# abo1, ATPase histone chaperone abo1, Schizosaccharomyces pombe [O14114]

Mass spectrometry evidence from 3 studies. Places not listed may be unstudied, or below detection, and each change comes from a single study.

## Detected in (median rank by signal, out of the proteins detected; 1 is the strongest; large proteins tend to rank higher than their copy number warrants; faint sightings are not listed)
- cultured cells	no. 2200 of 3600 (1 study)

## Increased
- phosphate-free medium for 8 h vs before starvation [Schizosaccharomyces pombe whole-cell lysates]: 1.3-fold
- phosphate-free medium for 12 h vs before starvation [Schizosaccharomyces pombe whole-cell lysates]: 1.3-fold
- phosphate-free medium for 24 h vs before starvation [Schizosaccharomyces pombe whole-cell lysates]: 1.4-fold

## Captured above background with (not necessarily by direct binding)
- GFP-CENP-A (Cnp1) pull-down vs untagged control [anti-GFP pull-downs of MNase-solubilized chromatin from fission yeast cells]: 750-fold (n=4)
- Ino80-3HA pull-down vs untagged control [anti-HA pull-downs from fission yeast cells]: quantified only in Ino80-HA bait (n=3)